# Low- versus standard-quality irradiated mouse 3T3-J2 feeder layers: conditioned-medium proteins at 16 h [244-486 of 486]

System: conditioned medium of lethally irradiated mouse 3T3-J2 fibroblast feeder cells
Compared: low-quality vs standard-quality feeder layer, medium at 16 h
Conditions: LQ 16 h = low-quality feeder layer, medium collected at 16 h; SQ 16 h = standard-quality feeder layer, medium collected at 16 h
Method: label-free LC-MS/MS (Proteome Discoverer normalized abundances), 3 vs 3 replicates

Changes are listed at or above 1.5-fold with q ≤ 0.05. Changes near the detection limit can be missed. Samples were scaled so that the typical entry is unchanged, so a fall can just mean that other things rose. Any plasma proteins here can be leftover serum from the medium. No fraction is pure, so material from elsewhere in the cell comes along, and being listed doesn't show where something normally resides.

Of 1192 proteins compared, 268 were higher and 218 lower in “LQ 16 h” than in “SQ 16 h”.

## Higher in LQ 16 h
MLV-related proviral Env polyprotein (P10404) [3.1x]
Grn [P28798] [3.1x]
Pxdn [Q3UQ28] [3x]
Gpc4 [P51655] [2.9x]
Adss2 [P46664] [2.9x]
Cd44 [P15379] [2.9x]
Srsf6 [Q3TWW8] [2.9x]
Ncam1 [P13595] [2.9x]
Fbln2 [P37889] [2.8x]
Lamb1 [P02469] [2.8x]
Pdcd5 [P56812] [2.8x]
Cd109 [Q8R422] [2.8x]
Cd248 [Q91V98] [2.8x]
Plscr3 [Q9JIZ9] [2.8x]
Loxl1 [P97873] [2.8x]
Angptl2 [Q9R045] [2.8x]
Me1 [P06801] [2.8x]
Tsg101 [Q61187] [2.7x]
Cdh11 [P55288] [2.7x]
Thbs3 [Q05895] [2.7x]
Cdh2 [P15116] [2.7x]
Olfml2b [Q3V1G4] [2.7x]
Bgn [P28653] [2.7x]
Agrn [A2ASQ1] [2.7x]
B4gat1 [Q8BWP8] [2.6x]
Galnt2 [Q6PB93] [2.6x]
Txnrd1 [Q9JMH6] [2.6x]
Sars1 [P26638] [2.6x]
Ltbp2 [O08999] [2.6x]
Man1a1 [P45700] [2.6x]
Slit3 [Q9WVB4] [2.6x]
Galnt4 [O08832] [2.6x]
Sparcl1 [P70663] [2.6x]
Postn [Q62009] [2.6x]
Ssc5d [Q8BV57] [2.5x]
Manf [Q9CXI5] [2.5x]
Actr1b [Q8R5C5] [2.5x]
Lcn2 [P11672] [2.5x]
Gba1 [P17439] [2.5x]
Acly [Q91V92] [2.5x]
Oaf [Q8QZR4] [2.4x]
Nenf [Q9CQ45] [2.4x]
Hmgcs1 [Q8JZK9] [2.4x]
Crtap [Q9CYD3] [2.4x]
Crlf1 [Q9JM58] [2.4x]
Adi1 [Q99JT9] [2.4x]
Cx3cl1 [O35188] [2.4x]
Itm2b [O89051] [2.4x]
Mfge8 [P21956] [2.3x]
Pdcd6ip [Q9WU78] [2.3x]
Fuca1 [Q99LJ1] [2.3x]
Aebp1 [Q640N1] [2.3x]
Sumf1 [Q8R0F3] [2.3x]
Lgals1 [P16045] [2.3x]
Gsto1 [O09131] [2.2x]
Cacybp [Q9CXW3] [2.2x]
Lrp1 [Q91ZX7] [2.2x]
Rps27a [P62983] [2.2x]
Epb41l3 [Q9WV92] [2.2x]
Vldlr [P98156] [2.2x]
Dsp [E9Q557] [2.2x]
Fkbp10 [Q61576] [2.2x]
Csf1 [P07141] [2.1x]
Itga5 [P11688] [2.1x]
Rnase4 [Q9JJH1] [2.1x]
Tgfbr3 [O88393] [2.1x]
Thbs1 [P35441] [2.1x]
Tspan4 [Q9DCK3] [2.1x]
Psat1 [Q99K85] [2.1x]
B2m [P01887] [2.1x]
Pik3ip1 [Q7TMJ8] [2.1x]
Tpm1 [P58771] [2.1x]
Rsu1 [Q01730] [2x]
Plod3 [Q9R0E1] [2x]
Nme1 [P15532] [2x]
Vcam1 [P29533] [2x]
Aspn [Q99MQ4] [2x]
Tnfaip6 [O08859] [2x]
Psmd8 [Q9CX56] [2x]
Basp1 [Q91XV3] [2x]
C4b [P01029] [2x]
Nucb2 [P81117] [2x]
Scara5 [Q8K299] [1.9x]
Gss [P51855] [1.9x]
Os9 [Q8K2C7] [1.9x]
Fbln1 [Q08879] [1.9x]
Gaa [P70699] [1.9x]
Vcan [Q62059] [1.9x]
Neo1 [P97798] [1.9x]
Dhx15 [O35286] [1.9x]
Jpt2 [Q6PGH2] [1.9x]
Ganab [Q8BHN3] [1.9x]
Nptn [P97300] [1.9x]
Lox [P28301] [1.9x]
Psma7 [Q9Z2U0] [1.9x]
Plod1 [Q9R0E2] [1.8x]
Hars1 [Q61035] [1.8x]
Man2b1 [O09159] [1.8x]
Nedd4 [P46935] [1.8x]
Thbs2 [Q03350] [1.8x]
Nqo1 [Q64669] [1.8x]
Hprt1 [P00493] [1.8x]
Chmp4b [Q9D8B3] [1.8x]
Sh3bgrl3 [Q91VW3] [1.8x]
Tbca [P48428] [1.8x]
Aplp2 [Q06335] [1.8x]
Gsta4 [P24472] [1.8x]
Nradd [Q8CJ26] [1.8x]
Dpysl2 [O08553] [1.8x]
Ppp1ca [P62137] [1.7x]
Fst [P47931] [1.7x]
Magoh [P61327] [1.7x]
Ctsd [P18242] [1.7x]
S100a4 [P07091] [1.7x]
Psmb3 [Q9R1P1] [1.7x]
Rap2c [Q8BU31] [1.7x]
Fasn [P19096] [1.7x]
Psma2 [P49722] [1.7x]
Mrc2 [Q64449] [1.7x]
Timp2 [P25785] [1.7x]
Ezr [P26040] [1.7x]
Actg1 [P63260] [1.7x]
Dag1 [Q62165] [1.7x]
Ctsb [P10605] [1.7x]
Psmb5 [O55234] [1.7x]
Il1rap [Q61730] [1.7x]
Kpna4 [O35343] [1.7x]
Uap1 [Q91YN5] [1.7x]
Lta4h [P24527] [1.7x]
Nrdc [Q8BHG1] [1.7x]
Impa1 [O55023] [1.7x]
Pdgfra [P26618] [1.6x]
Rpl10a [P53026] [1.6x]
Pdap1 [Q3UHX2] [1.6x]
Ctsa [P16675] [1.6x]
Stmn1 [P54227] [1.6x]
Kars1 [Q99MN1] [1.6x]
Dpp3 [Q99KK7] [1.6x]
Col4a2 [P08122] [1.6x]
Fabp5 [Q05816] [1.6x]
Cdc37 [Q61081] [1.6x]
Calu [O35887] [1.6x]
Sdf4 [Q61112] [1.6x]
Ddb1 [Q3U1J4] [1.5x]
Msn [P26041] [1.5x]
Flnb [Q80X90] [1.5x]
Eef2 [P58252] [1.5x]
Akr1b1 [P45376] [1.5x]
Scarb2 [O35114] [1.5x]
Dcn [P28654] [1.5x]
Actn4 [P57780] [1.5x]
Pls3 [Q99K51] [1.5x]
Nudc [O35685] [1.5x]
Prkar1a [Q9DBC7] [1.5x]

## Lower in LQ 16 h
H3-5 [P02301] [2.2x]
Sae1 [Q9R1T2] [2.2x]
Lmnb1 [P14733] [2.2x]
Ehd2 [Q8BH64] [2.2x]
Snd1 [Q78PY7] [2.2x]
Tln1 [P26039] [2.2x]
Hmgb1 [P63158] [2.1x]
Bzw1 [Q9CQC6] [2.1x]
Rpl34 [Q9D1R9] [2.1x]
Lrrc59 [Q922Q8] [2.1x]
P4ha2 [Q60716] [2.1x]
Rhoa [Q9QUI0] [2.1x]
Fth1 [P09528] [2.1x]
Hspa9 [P38647] [2.1x]
Ckap4 [Q8BMK4] [2.1x]
Cse1l [Q9ERK4] [2.1x]
H4c1 [P62806] [2.1x]
Efhd2 [Q9D8Y0] [2.1x]
Gnao1 [P18872] [2.1x]
Ak1 [Q9R0Y5] [2.1x]
Rps7 [P62082] [2.1x]
Idh1 [O88844] [2x]
Sarnp [Q9D1J3] [2x]
Rwdd1 [Q9CQK7] [2x]
Twf2 [Q9Z0P5] [2x]
Dars1 [Q922B2] [2x]
Rpl35 [Q6ZWV7] [2x]
Lxn [P70202] [2x]
Uba2 [Q9Z1F9] [2x]
Gapdh [P16858] [2x]
Ywhab [Q9CQV8] [2x]
Stip1 [Q60864] [2x]
Ddx39b [Q9Z1N5] [2x]
Sulf2 [Q8CFG0] [1.9x]
Capza2 [P47754] [1.9x]
Rpl5 [P47962] [1.9x]
Pgm2 [Q7TSV4] [1.9x]
Sfpq [Q8VIJ6] [1.9x]
Gnb2 [P62880] [1.9x]
Iqgap1 [Q9JKF1] [1.9x]
Lamp2 [P17047] [1.9x]
Pgk1 [P09411] [1.9x]
Nucks1 [Q80XU3] [1.9x]
Rras [P10833] [1.8x]
Thop1 [Q8C1A5] [1.8x]
Dync1i2 [O88487] [1.8x]
RTRAF [Q9CQE8] [1.8x]
Rap1b [Q99JI6] [1.8x]
Twf1 [Q91YR1] [1.8x]
Rps6 [P62754] [1.8x]
Ass1 [P16460] [1.8x]
Gng12 [Q9DAS9] [1.8x]
Myof [Q69ZN7] [1.8x]
Phb2 [O35129] [1.7x]
Ppp3ca [P63328] [1.7x]
Cltc [Q68FD5] [1.7x]
Uba1 [Q02053] [1.7x]
Eif3i [Q9QZD9] [1.7x]
Gsr [P47791] [1.7x]
Rps23 [P62267] [1.7x]
Hmgb2 [P30681] [1.7x]
Park7 [Q99LX0] [1.7x]
Hnrnpa3 [Q8BG05] [1.7x]
Adamts1 [P97857] [1.7x]
Glud1 [P26443] [1.7x]
Nae1 [Q8VBW6] [1.7x]
Atp5f1a [Q03265] [1.6x]
Hmga2 [P52927] [1.6x]
Xpnpep1 [Q6P1B1] [1.6x]
Septin9 [Q80UG5] [1.6x]
Tpi1 [P17751] [1.6x]
Snrpd2 [P62317] [1.6x]
Pitpna [P53810] [1.6x]
Aco2 [Q99KI0] [1.6x]
Rps2 [P25444] [1.6x]
Fubp1 [Q91WJ8] [1.6x]
Hnrnpd [Q60668] [1.6x]
Pdia4 [P08003] [1.6x]
Eef1g [Q9D8N0] [1.6x]
Rpl31 [P62900] [1.6x]
Pa2g4 [P50580] [1.6x]
Vat1 [Q62465] [1.5x]
Rps18 [P62270] [1.5x]
Rpl28 [P41105] [1.5x]
Rps3a [P97351] [1.5x]
Rpl17 [Q9CPR4] [1.5x]
Septin7 [O55131] [1.5x]
Rps9 [Q6ZWN5] [1.5x]
Gstp1 [P19157] [1.5x]